PA2449 HTH-type transcriptional regulatory protein TyrR in Pseudomonas aeruginosa

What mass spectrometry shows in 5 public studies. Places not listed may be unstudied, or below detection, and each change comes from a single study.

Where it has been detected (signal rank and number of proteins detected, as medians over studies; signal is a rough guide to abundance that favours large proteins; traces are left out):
  cultured cells (Pseudomonas aeruginosa with Pseudomonas phage WCHPA-P1) [no. 2000 of 3400 (1 study)]
  cultured cells [no. 2200 of 3400 (4 studies, 1900 to 2500)]

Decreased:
  Pseudomonas aeruginosa clinical isolate LESB58 grown in cation-adjusted Mueller-Hinton broth; hydrogen peroxide (2 h) vs untreated 2 h control: 1.8× (n=4)